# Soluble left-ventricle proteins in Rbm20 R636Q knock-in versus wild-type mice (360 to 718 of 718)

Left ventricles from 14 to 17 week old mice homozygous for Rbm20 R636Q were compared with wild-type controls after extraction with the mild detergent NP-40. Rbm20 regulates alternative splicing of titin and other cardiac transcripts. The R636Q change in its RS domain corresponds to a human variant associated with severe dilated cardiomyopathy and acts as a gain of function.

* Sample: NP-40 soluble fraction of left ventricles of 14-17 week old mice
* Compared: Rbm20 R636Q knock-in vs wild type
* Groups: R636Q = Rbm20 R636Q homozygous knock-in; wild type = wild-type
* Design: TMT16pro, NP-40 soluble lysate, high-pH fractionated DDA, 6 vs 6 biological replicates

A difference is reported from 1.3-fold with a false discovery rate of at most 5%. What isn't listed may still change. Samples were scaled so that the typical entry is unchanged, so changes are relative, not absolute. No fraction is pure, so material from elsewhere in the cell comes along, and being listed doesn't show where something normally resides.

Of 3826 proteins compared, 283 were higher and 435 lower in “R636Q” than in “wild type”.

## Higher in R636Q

| Gene | Protein | Factor |
| --- | --- | --- |
| Trim56 | E3 ubiquitin-protein ligase TRIM56 | 1.4x |
| Nop56 | Nucleolar protein 56 | 1.4x |
| Pgrmc2 | Membrane-associated progesterone receptor component 2 | 1.4x |
| Nup107 | Nuclear pore complex protein Nup107 | 1.4x |
| Ncln | BOS complex subunit NCLN | 1.4x |
| Fbxo22 | F-box only protein 22 | 1.4x |
| Obscn | Obscurin | 1.4x |
| Daglb | Diacylglycerol lipase-beta | 1.4x |
| Col1a2 | Collagen alpha-2(I) chain | 1.4x |
| Sbds | Ribosome maturation protein SBDS | 1.4x |
| Fbxw8 | F-box/WD repeat-containing protein 8 | 1.4x |
| Sos2 | Son of sevenless homolog 2 | 1.4x |
| Gramd4 | GRAM domain-containing protein 4 | 1.4x |
| Rnmt | mRNA cap guanine-N(7) methyltransferase | 1.4x |
| Tp53bp1 | TP53-binding protein 1 | 1.4x |
| Pgd | 6-phosphogluconate dehydrogenase, decarboxylating | 1.4x |
| Nbas | Neuroblastoma-amplified sequence | 1.4x |
| Gstm4 | Glutathione S-transferase Mu 4 | 1.4x |
| Srsf4 | Serine/arginine-rich splicing factor 4 | 1.4x |
| Nf2 | Merlin | 1.4x |
| Acox3 | Peroxisomal acyl-coenzyme A oxidase 3 | 1.4x |
| Abr | Active breakpoint cluster region-related protein | 1.4x |
| Stx18 | Syntaxin-18 | 1.4x |
| Elp3 | Elongator complex protein 3 | 1.4x |
| Rab4b | Ras-related protein Rab-4B | 1.4x |
| Cnot10 | CCR4-NOT transcription complex subunit 10 | 1.4x |
| Kifc3 | Kinesin-like protein KIFC3 | 1.4x |
| Ppid | Peptidyl-prolyl cis-trans isomerase D | 1.4x |
| Klhl22 | Kelch-like protein 22 | 1.4x |
| Wwc2 | Protein WWC2 | 1.4x |
| CEFIP | Cardiac-enriched FHL2-interacting protein | 1.4x |
| Clic4 | Chloride intracellular channel protein 4 | 1.4x |
| Cdk16 | Cyclin-dependent kinase 16 | 1.4x |
| Pacsin3 | Protein kinase C and casein kinase II substrate protein 3 | 1.4x |
| Des | Desmin | 1.4x |
| Dmd | Dystrophin | 1.4x |
| Alyref | THO complex subunit 4 | 1.4x |
| Pcolce | Procollagen C-endopeptidase enhancer 1 | 1.4x |
| Fem1aa | Protein fem-1 homolog A-A | 1.4x |
| Hacl1 | 2-hydroxyacyl-CoA lyase 1 | 1.4x |
| Fbln2 | Fibulin-2 | 1.4x |
| Pck2 | Phosphoenolpyruvate carboxykinase [GTP], mitochondrial | 1.4x |
| Plscr3 | Phospholipid scramblase 3 | 1.4x |
| Snrpa | U1 small nuclear ribonucleoprotein A | 1.4x |
| Prmt1 | Protein arginine N-methyltransferase 1 | 1.4x |
| Eif2b5 | Translation initiation factor eIF2B subunit epsilon | 1.4x |
| Ap1g2 | AP-1 complex subunit gamma-like 2 | 1.4x |
| Ddx6 | Probable ATP-dependent RNA helicase DDX6 | 1.4x |
| Vapa | Vesicle-associated membrane protein-associated protein A | 1.4x |
| Col14a1 | Collagen alpha-1(XIV) chain | 1.3x |
| Pum2 | Pumilio homolog 2 | 1.3x |
| Gng5 | Guanine nucleotide-binding protein G(I)/G(S)/G(O) subunit gamma-5 | 1.3x |
| Use1 | Vesicle transport protein USE1 | 1.3x |
| Capns1 | Calpain small subunit 1 | 1.3x |
| Prpf31 | U4/U6 small nuclear ribonucleoprotein Prp31 | 1.3x |
| Sun2 | SUN domain-containing protein 2 | 1.3x |
| Lmnb2 | Lamin-B2 | 1.3x |
| Inpp5a | Inositol polyphosphate-5-phosphatase A | 1.3x |
| Tubb5 | Tubulin beta-5 chain | 1.3x |
| Hip1 | Huntingtin-interacting protein 1 | 1.3x |
| Capg | Macrophage-capping protein | 1.3x |
| Tars1 | Threonine--tRNA ligase 1, cytoplasmic | 1.3x |
| Ilvbl | 2-hydroxyacyl-CoA lyase 2 | 1.3x |
| Asap2 | Arf-GAP with SH3 domain, ANK repeat and PH domain-containing protein 2 | 1.3x |
| Pgrmc1 | Membrane-associated progesterone receptor component 1 | 1.3x |
| Cenpv | Centromere protein V | 1.3x |
| Snrnp200 | U5 small nuclear ribonucleoprotein 200 kDa helicase | 1.3x |
| Mical1 | [F-actin]-monooxygenase MICAL1 | 1.3x |
| Atg7 | Ubiquitin-like modifier-activating enzyme ATG7 | 1.3x |
| Ralgapa1 | Ral GTPase-activating protein subunit alpha-1 | 1.3x |
| Cd9 | CD9 antigen | 1.3x |
| Ddx39b | Spliceosome RNA helicase Ddx39b | 1.3x |
| Prepl | Prolyl endopeptidase-like | 1.3x |
| Agpat2 | 1-acyl-sn-glycerol-3-phosphate acyltransferase beta | 1.3x |
| Cybc1 | Cytochrome b-245 chaperone 1 | 1.3x |
| Mfge8 | Lactadherin | 1.3x |
| Ctnnd1 | Catenin delta-1 | 1.3x |
| Tubb3 | Tubulin beta-3 chain | 1.3x |
| Efemp1 | EGF-containing fibulin-like extracellular matrix protein 1 | 1.3x |
| Parp4 | Protein mono-ADP-ribosyltransferase PARP4 | 1.3x |
| Rab3gap2 | Rab3 GTPase-activating protein non-catalytic subunit | 1.3x |
| Cars1 | Cysteine--tRNA ligase, cytoplasmic | 1.3x |
| Inpp5j | Phosphatidylinositol 4,5-bisphosphate 5-phosphatase A | 1.3x |
| Prpf8 | Pre-mRNA-processing-splicing factor 8 | 1.3x |
| Spon1 | Spondin-1 | 1.3x |
| Clic1 | Chloride intracellular channel protein 1 | 1.3x |
| Smu1 | WD40 repeat-containing protein SMU1 | 1.3x |
| Pfkp | ATP-dependent 6-phosphofructokinase, platelet type | 1.3x |
| Phospho1 | Phosphoethanolamine/phosphocholine phosphatase | 1.3x |
| Ctsd | Cathepsin D | 1.3x |
| Tmem43 | Transmembrane protein 43 | 1.3x |
| Asph | Aspartyl/asparaginyl beta-hydroxylase | 1.3x |
| Efemp2 | EGF-containing fibulin-like extracellular matrix protein 2 | 1.3x |
| Pofut2 | GDP-fucose protein O-fucosyltransferase 2 | 1.3x |
| Napepld | N-acyl-phosphatidylethanolamine-hydrolyzing phospholipase D | 1.3x |
| Tmem63a | Mechanosensitive cation channel TMEM63A | 1.3x |
| Sec62 | Translocation protein SEC62 | 1.3x |
| Abat | 4-aminobutyrate aminotransferase, mitochondrial | 1.3x |
| Nt5e | 5'-nucleotidase | 1.3x |
| Dhrs7c | Dehydrogenase/reductase SDR family member 7C | 1.3x |
| Pithd1 | PITH domain-containing protein 1 | 1.3x |
| Eif2b2 | Translation initiation factor eIF2B subunit beta | 1.3x |
| Rbp1 | Retinol-binding protein 1 | 1.3x |
| Ufl1 | E3 UFM1-protein ligase 1 | 1.3x |

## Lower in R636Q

| Gene | Protein | Factor |
| --- | --- | --- |
| Acad11 | Acyl-CoA dehydrogenase family member 11 | 1.6x |
| Mrpl16 | Large ribosomal subunit protein uL16m | 1.5x |
| Ndufb10 | NADH dehydrogenase [ubiquinone] 1 beta subcomplex subunit 10 | 1.5x |
| Acsl1 | Long-chain-fatty-acid--CoA ligase 1 | 1.5x |
| Samm50 | Sorting and assembly machinery component 50 homolog | 1.5x |
| Mblac2 | Acyl-coenzyme A thioesterase MBLAC2 | 1.5x |
| H3-5 | Histone H3.3C | 1.5x |
| Sdhb | Succinate dehydrogenase [ubiquinone] iron-sulfur subunit, mitochondrial | 1.5x |
| Nebl | Nebulette | 1.5x |
| Pcdh1 | Protocadherin 1 | 1.5x |
| Mrpl9 | Large ribosomal subunit protein bL9m | 1.5x |
| Tmem186 | Transmembrane protein 186 | 1.5x |
| Mpst | 3-mercaptopyruvate sulfurtransferase | 1.5x |
| Uqcrc2 | Cytochrome b-c1 complex subunit 2, mitochondrial | 1.5x |
| Ccdc43 | Coiled-coil domain-containing protein 43 | 1.5x |
| Ppif | Peptidyl-prolyl cis-trans isomerase F, mitochondrial | 1.5x |
| Chchd3 | MICOS complex subunit Mic19 | 1.5x |
| Cycs | Cytochrome c, somatic | 1.5x |
| Epdr1 | Mammalian ependymin-related protein 1 | 1.5x |
| Ndufb3 | NADH dehydrogenase [ubiquinone] 1 beta subcomplex subunit 3 | 1.5x |
| Ndufa8 | NADH dehydrogenase [ubiquinone] 1 alpha subcomplex subunit 8 | 1.5x |
| Hacd2 | Very-long-chain (3R)-3-hydroxyacyl-CoA dehydratase 2 | 1.5x |
| Ndufaf4 | NADH dehydrogenase [ubiquinone] 1 alpha subcomplex assembly factor 4 | 1.5x |
| Fga | Fibrinogen alpha chain | 1.5x |
| Ccdc8 | Coiled-coil domain-containing protein 8 homolog | 1.5x |
| Atad3a | ATPase family AAA domain-containing protein 3A | 1.5x |
| Mrpl27 | Large ribosomal subunit protein bL27m | 1.5x |
| Ccdc90b | Coiled-coil domain-containing protein 90B, mitochondrial | 1.5x |
| Lpl | Lipoprotein lipase | 1.5x |
| Atp2b2 | Plasma membrane calcium-transporting ATPase 2 | 1.5x |
| Ttc19 | Tetratricopeptide repeat protein 19, mitochondrial | 1.5x |
| Mrpl2 | Large ribosomal subunit protein uL2m | 1.5x |
| Mrpl1 | Large ribosomal subunit protein uL1m | 1.5x |
| Atp5f1a | ATP synthase F(1) complex subunit alpha, mitochondrial | 1.5x |
| Cbr2 | Carbonyl reductase [NADPH] 2 | 1.5x |
| Pcca | Propionyl-CoA carboxylase alpha chain, mitochondrial | 1.5x |
| Apool | MICOS complex subunit Mic27 | 1.5x |
| Gpcpd1 | Glycerophosphocholine phosphodiesterase GPCPD1 | 1.5x |
| Atpaf1 | ATP synthase mitochondrial F1 complex assembly factor 1 | 1.5x |
| Pafah2 | Platelet-activating factor acetylhydrolase 2, cytoplasmic | 1.5x |
| Rab5b | Ras-related protein Rab-5B | 1.5x |
| Pdhb | Pyruvate dehydrogenase E1 component subunit beta, mitochondrial | 1.5x |
| Mccc2 | Methylcrotonoyl-CoA carboxylase beta chain, mitochondrial | 1.5x |
| Bcl2l13 | Bcl-2-like protein 13 | 1.5x |
| Mrpl4 | Large ribosomal subunit protein uL4m | 1.5x |
| Prkaa2 | 5'-AMP-activated protein kinase catalytic subunit alpha-2 | 1.5x |
| P01643 | Ig kappa chain V-V region MOPC 173 | 1.5x |
| Ndufa11 | NADH dehydrogenase [ubiquinone] 1 alpha subcomplex subunit 11 | 1.5x |
| Pdf | Peptide deformylase, mitochondrial | 1.5x |
| Rab14 | Ras-related protein Rab-14 | 1.5x |
| Oxa1l | Mitochondrial inner membrane protein OXA1L | 1.5x |
| Atpaf2 | ATP synthase mitochondrial F1 complex assembly factor 2 | 1.5x |
| Myzap | Myocardial zonula adherens protein | 1.5x |
| Mrpl15 | Large ribosomal subunit protein uL15m | 1.5x |
| Sucla2 | Succinate--CoA ligase [ADP-forming] subunit beta, mitochondrial | 1.5x |
| Acadvl | Very long-chain specific acyl-CoA dehydrogenase, mitochondrial | 1.5x |
| Rab18 | Ras-related protein Rab-18 | 1.5x |
| Tmem143 | Transmembrane protein 143 | 1.5x |
| Acy3 | N-acyl-aromatic-L-amino acid amidohydrolase (carboxylate-forming) | 1.5x |
| Pyurf | Protein preY, mitochondrial | 1.5x |
| Fgg | Fibrinogen gamma chain | 1.5x |
| Dhdh | Trans-1,2-dihydrobenzene-1,2-diol dehydrogenase | 1.5x |
| Mtrfr | Mitochondrial translation release factor in rescue | 1.5x |
| Ndufs8 | NADH dehydrogenase [ubiquinone] iron-sulfur protein 8, mitochondrial | 1.5x |
| Endog | Endonuclease G, mitochondrial | 1.5x |
| Cd93 | Complement component C1q receptor | 1.5x |
| Acad12 | Acyl-Coenzyme A dehydrogenase family, member 12 | 1.5x |
| 2700097O09Rik | RIKEN cDNA 2700097O09 gene | 1.5x |
| Lztfl1 | Leucine zipper transcription factor-like protein 1 | 1.5x |
| Atp5f1c | ATP synthase F(1) complex subunit gamma, mitochondrial | 1.5x |
| Rpl31 | Large ribosomal subunit protein eL31 | 1.5x |
| Fgb | Fibrinogen beta chain | 1.5x |
| Smco1 | Single-pass membrane and coiled-coil domain-containing protein 1 | 1.5x |
| Mycbp2 | E3 ubiquitin-protein ligase MYCBP2 | 1.5x |
| Glud1 | Glutamate dehydrogenase 1, mitochondrial | 1.5x |
| Mrpl45 | Large ribosomal subunit protein mL45 | 1.5x |
| Coq5 | 2-methoxy-6-polyprenyl-1,4-benzoquinol methylase, mitochondrial | 1.5x |
| Cox4i1 | Cytochrome c oxidase subunit 4 isoform 1, mitochondrial | 1.5x |
| Ndufb8 | NADH dehydrogenase [ubiquinone] 1 beta subcomplex subunit 8, mitochondrial | 1.5x |
| Gfm2 | Ribosome-releasing factor 2, mitochondrial | 1.5x |
| Pdhx | Pyruvate dehydrogenase protein X component, mitochondrial | 1.5x |
| Tomm40l | Mitochondrial import receptor subunit TOM40B | 1.4x |
| Pdpr | Pyruvate dehydrogenase phosphatase regulatory subunit, mitochondrial | 1.4x |
| Iba57 | Iron-sulfur cluster assembly factor IBA57, mitochondrial | 1.4x |
| Kcnj11 | ATP-sensitive inward rectifier potassium channel 11 | 1.4x |
| Ddt | D-dopachrome decarboxylase | 1.4x |
| L2hgdh | L-2-hydroxyglutarate dehydrogenase, mitochondrial | 1.4x |
| Adck1 | AarF domain-containing protein kinase 1 | 1.4x |
| Usp14 | Ubiquitin carboxyl-terminal hydrolase 14 | 1.4x |
| Mrpl39 | Large ribosomal subunit protein mL39 | 1.4x |
| Pdk1 | [Pyruvate dehydrogenase (acetyl-transferring)] kinase isozyme 1, mitochondrial | 1.4x |
| Rab3a | Ras-related protein Rab-3A | 1.4x |
| Mtm1 | Myotubularin | 1.4x |
| Sirt5 | NAD-dependent protein deacylase sirtuin-5, mitochondrial | 1.4x |
| Tha1 | L-threonine aldolase | 1.4x |
| Etfa | Electron transfer flavoprotein subunit alpha, mitochondrial | 1.4x |
| Optn | Optineurin | 1.4x |
| Slc25a3 | Solute carrier family 25 member 3 | 1.4x |
| Crat | Carnitine O-acetyltransferase | 1.4x |
| Mtres1 | Mitochondrial transcription rescue factor 1 | 1.4x |
| Prdx3 | Thioredoxin-dependent peroxide reductase, mitochondrial | 1.4x |
| Tdrkh | Tudor and KH domain-containing protein | 1.4x |
| Uqcrb | Cytochrome b-c1 complex subunit 7 | 1.4x |
| Bcat2 | Branched-chain-amino-acid aminotransferase, mitochondrial | 1.4x |
| Acaa2 | 3-ketoacyl-CoA thiolase, mitochondrial | 1.4x |
| Mrpl28 | Large ribosomal subunit protein bL28m | 1.4x |
| Hspd1 | 60 kDa heat shock protein, mitochondrial | 1.4x |
| Dld | Dihydrolipoyl dehydrogenase, mitochondrial | 1.4x |
| Ndufc2 | NADH dehydrogenase [ubiquinone] 1 subunit C2 | 1.4x |
| Chid1 | Chitinase domain-containing protein 1 | 1.4x |
| Pc | Pyruvate carboxylase, mitochondrial | 1.4x |
| Wdr41 | WD repeat-containing protein 41 | 1.4x |
| Lipt2 | Octanoyl-[acyl-carrier-protein]:protein N-octanoyltransferase LIPT2, mitochondrial | 1.4x |
| Art1 | GPI-linked NAD(P)(+)--arginine ADP-ribosyltransferase 1 | 1.4x |
| Timm29 | Mitochondrial import inner membrane translocase subunit Tim29 | 1.4x |
| Cog8 | Conserved oligomeric Golgi complex subunit 8 | 1.4x |
| Mrm1 | rRNA methyltransferase 1, mitochondrial | 1.4x |
| Angel2 | Protein angel homolog 2 | 1.4x |
| Lipt1 | Lipoyl amidotransferase LIPT1, mitochondrial | 1.4x |
| Fam234a | Protein FAM234A | 1.4x |
| Dnaja3 | DnaJ homolog subfamily A member 3, mitochondrial | 1.4x |
| Ndufaf2 | NADH dehydrogenase [ubiquinone] 1 alpha subcomplex assembly factor 2 | 1.4x |
| Gpd1l | Glycerol-3-phosphate dehydrogenase 1-like protein | 1.4x |
| Casz1 | Zinc finger protein castor homolog 1 | 1.4x |
| Nudt6 | Nucleoside diphosphate-linked moiety X motif 6 | 1.4x |
| Ppp1r3a | Protein phosphatase 1 regulatory subunit 3A | 1.4x |
| Cox6b1 | Cytochrome c oxidase subunit 6B1 | 1.4x |
| Prdx5 | Peroxiredoxin-5, mitochondrial | 1.4x |
| Auh | Methylglutaconyl-CoA hydratase, mitochondrial | 1.4x |
| Myh14 | Myosin-14 | 1.4x |
| Nt5dc3 | 5'-nucleotidase domain-containing protein 3 | 1.4x |
| Ryr2 | Ryanodine receptor 2 | 1.4x |
| Celf1 | CUGBP Elav-like family member 1 | 1.4x |
| Pisd | Phosphatidylserine decarboxylase proenzyme, mitochondrial | 1.4x |
| Vwa8 | von Willebrand factor A domain-containing protein 8 | 1.4x |
| Tomm70 | Mitochondrial import receptor subunit TOM70 | 1.4x |
| Hhatl | Protein-cysteine N-palmitoyltransferase HHAT-like protein | 1.4x |
| Mars2 | Methionine--tRNA ligase, mitochondrial | 1.4x |
| Ecsit | Evolutionarily conserved signaling intermediate in Toll pathway, mitochondrial | 1.4x |
| Dlat | Dihydrolipoyllysine-residue acetyltransferase component of pyruvate dehydrogenase complex, mitochondrial | 1.4x |
| Timm50 | Mitochondrial import inner membrane translocase subunit TIM50 | 1.4x |
| Apoa4 | Apolipoprotein A-IV | 1.4x |
| Vldlr | Very low-density lipoprotein receptor | 1.4x |
| Acss1 | Acetyl-coenzyme A synthetase 2-like, mitochondrial | 1.4x |
| Ak4 | Adenylate kinase 4, mitochondrial | 1.4x |
| Hook3 | Protein Hook homolog 3 | 1.4x |
| Ndufaf1 | Complex I intermediate-associated protein 30, mitochondrial | 1.4x |
| Ndufa2 | NADH dehydrogenase [ubiquinone] 1 alpha subcomplex subunit 2 | 1.4x |
| Hadhb | Trifunctional enzyme subunit beta, mitochondrial | 1.4x |
| Ndufb9 | NADH dehydrogenase [ubiquinone] 1 beta subcomplex subunit 9 | 1.4x |
| Ptcd2 | Pentatricopeptide repeat-containing protein 2, mitochondrial | 1.4x |
| Bpnt2 | Golgi-resident adenosine 3',5'-bisphosphate 3'-phosphatase | 1.4x |
| Necap1 | Adaptin ear-binding coat-associated protein 1 | 1.4x |
| Rab9a | Ras-related protein Rab-9A | 1.4x |
| Mrpl11 | Large ribosomal subunit protein uL11m | 1.4x |
| Ppip5k1 | Inositol hexakisphosphate and diphosphoinositol-pentakisphosphate kinase 1 | 1.4x |
| Wars2 | Tryptophan--tRNA ligase, mitochondrial | 1.4x |
| Gk | Glycerol kinase | 1.4x |
| Tnks1bp1 | 182 kDa tankyrase-1-binding protein | 1.4x |
| Coa7 | Cytochrome c oxidase assembly factor 7 | 1.4x |
| Rmdn1 | Regulator of microtubule dynamics protein 1 | 1.4x |
| Atp1b1 | Sodium/potassium-transporting ATPase subunit beta-1 | 1.4x |
| Mrps5 | Small ribosomal subunit protein uS5m | 1.4x |
| Mtif3 | Translation initiation factor IF-3, mitochondrial | 1.4x |
| Mterf2 | Transcription termination factor 2, mitochondrial | 1.4x |
| Gadd45gip1 | Large ribosomal subunit protein mL64 | 1.4x |
| Atl2 | Atlastin-2 | 1.4x |
| Neb | Nebulin | 1.4x |
| Larp4b | La-related protein 4B | 1.4x |
| Q8VE95 | UPF0598 protein C8orf82 homolog | 1.4x |
| Mtrf1l | Peptide chain release factor 1-like, mitochondrial | 1.4x |
| Hspa5 | Endoplasmic reticulum chaperone BiP | 1.4x |
| Sik3 | Serine/threonine-protein kinase SIK3 | 1.4x |
| Scrn3 | Secernin-3 | 1.4x |
| Tufm | Elongation factor Tu, mitochondrial | 1.4x |
| Rbp4 | Retinol-binding protein 4 | 1.4x |
| Rdh14 | Retinol dehydrogenase 14 | 1.4x |
| Cox6c | Cytochrome c oxidase subunit 6C | 1.4x |
| Pdk2 | [Pyruvate dehydrogenase (acetyl-transferring)] kinase isozyme 2, mitochondrial | 1.4x |
| Hspe1 | 10 kDa heat shock protein, mitochondrial | 1.4x |
| Rpusd4 | Pseudouridylate synthase RPUSD4, mitochondrial | 1.4x |
| Pdp1 | [Pyruvate dehydrogenase [acetyl-transferring]]-phosphatase 1, mitochondrial | 1.4x |
| Mrps30 | Large ribosomal subunit protein mL65 | 1.4x |
| Mrpl24 | Large ribosomal subunit protein uL24m | 1.4x |
| Srl | Sarcalumenin | 1.4x |
| Fbp2 | Fructose-1,6-bisphosphatase isozyme 2 | 1.4x |
| Mrpl40 | Large ribosomal subunit protein mL40 | 1.4x |
| Atad1 | Outer mitochondrial transmembrane helix translocase | 1.4x |
| Fn3k | Fructosamine-3-kinase | 1.4x |
| Ranbp10 | Ran-binding protein 10 | 1.4x |
| Cmya5 | Cardiomyopathy-associated protein 5 | 1.4x |
| Nit2 | Omega-amidase NIT2 | 1.3x |
| Nudt2 | Bis(5'-nucleosyl)-tetraphosphatase [asymmetrical] | 1.3x |
| Cpt1a | Carnitine O-palmitoyltransferase 1, liver isoform | 1.3x |
| Limch1 | LIM and calponin homology domains-containing protein 1 | 1.3x |
| Sccpdh | Saccharopine dehydrogenase-like oxidoreductase | 1.3x |
| Fars2 | Phenylalanine--tRNA ligase, mitochondrial | 1.3x |
| Nln | Neurolysin, mitochondrial | 1.3x |
| Etfb | Electron transfer flavoprotein subunit beta | 1.3x |
| Afg3l1 | Mitochondrial inner membrane m-AAA protease component AFG3L1 | 1.3x |
| Dcakd | Dephospho-CoA kinase domain-containing protein | 1.3x |
| Rab12 | Ras-related protein Rab-12 | 1.3x |
| Scrn2 | Secernin-2 | 1.3x |
| TCAIM | T-cell activation inhibitor, mitochondrial | 1.3x |
| Atxn2 | Ataxin-2 | 1.3x |
| Abhd10 | Palmitoyl-protein thioesterase ABHD10, mitochondrial | 1.3x |
| Washc2 | WASH complex subunit 2 | 1.3x |
| Mrpl47 | Large ribosomal subunit protein uL29m | 1.3x |
| Gpt2 | Alanine aminotransferase 2 | 1.3x |
| Arl8b | ADP-ribosylation factor-like protein 8B | 1.3x |
| Bcs1l | Mitochondrial chaperone BCS1 | 1.3x |
| Mpc1 | Mitochondrial pyruvate carrier 1 | 1.3x |
| Rab10 | Ras-related protein Rab-10 | 1.3x |
| Ttc38 | Tetratricopeptide repeat protein 38 | 1.3x |
| Acads | Short-chain specific acyl-CoA dehydrogenase, mitochondrial | 1.3x |
| Tnfaip8 | Tumor necrosis factor alpha-induced protein 8 | 1.3x |
| Mrpl18 | Large ribosomal subunit protein uL18m | 1.3x |
| Gcdh | Glutaryl-CoA dehydrogenase, mitochondrial | 1.3x |
| Tm9sf4 | Transmembrane 9 superfamily member 4 | 1.3x |
| Pdha1 | Pyruvate dehydrogenase E1 component subunit alpha, somatic form, mitochondrial | 1.3x |
| Tacc2 | Transforming acidic coiled-coil-containing protein 2 | 1.3x |
| Timm44 | Mitochondrial import inner membrane translocase subunit TIM44 | 1.3x |
| Tfb1m | Dimethyladenosine transferase 1, mitochondrial | 1.3x |
| Aldh9a1 | 4-trimethylaminobutyraldehyde dehydrogenase | 1.3x |
| Prdx6 | Peroxiredoxin-6 | 1.3x |
| Crip2 | Cysteine-rich protein 2 | 1.3x |
| Fam114a2 | Protein FAM114A2 | 1.3x |
| Isca1 | Iron-sulfur cluster assembly 1 homolog, mitochondrial | 1.3x |
| Mtx1 | Metaxin-1 | 1.3x |
| Aifm2 | Ferroptosis suppressor protein 1 | 1.3x |
| Selenbp1 | Methanethiol oxidase | 1.3x |
| Adh1 | Alcohol dehydrogenase 1 | 1.3x |
| Phb1 | Prohibitin 1 | 1.3x |
| Eci1 | Enoyl-CoA delta isomerase 1, mitochondrial | 1.3x |
| Fabp3 | Fatty acid-binding protein, heart | 1.3x |
| Cisd3 | CDGSH iron-sulfur domain-containing protein 3, mitochondrial | 1.3x |
| Ppp3cc | Serine/threonine-protein phosphatase 2B catalytic subunit gamma isoform | 1.3x |
| Ak2 | Adenylate kinase 2, mitochondrial | 1.3x |
| Lmo7 | LIM domain only 7 | 1.3x |
| Clybl | Citramalyl-CoA lyase, mitochondrial | 1.3x |
| Pptc7 | Protein phosphatase PTC7 homolog | 1.3x |
| Pi4k2a | Phosphatidylinositol 4-kinase type 2-alpha | 1.3x |
| St13 | Hsc70-interacting protein | 1.3x |
| Kank3 | KN motif and ankyrin repeat domain-containing protein 3 | 1.3x |
| Cast | Calpastatin | 1.3x |
| Plvap | Plasmalemma vesicle-associated protein | 1.3x |
| Coq9 | Ubiquinone biosynthesis protein COQ9, mitochondrial | 1.3x |
| Nampt | Nicotinamide phosphoribosyltransferase | 1.3x |
| Bag2 | BAG family molecular chaperone regulator 2 | 1.3x |
| Nme3 | Nucleoside diphosphate kinase 3 | 1.3x |
| Ogdh | 2-oxoglutarate dehydrogenase complex component E1 | 1.3x |
| Hook1 | Protein Hook homolog 1 | 1.3x |
| Carnmt1 | Carnosine N-methyltransferase | 1.3x |
| Aldh1l1 | Cytosolic 10-formyltetrahydrofolate dehydrogenase | 1.3x |
| Opa1 | Dynamin-like GTPase OPA1, mitochondrial | 1.3x |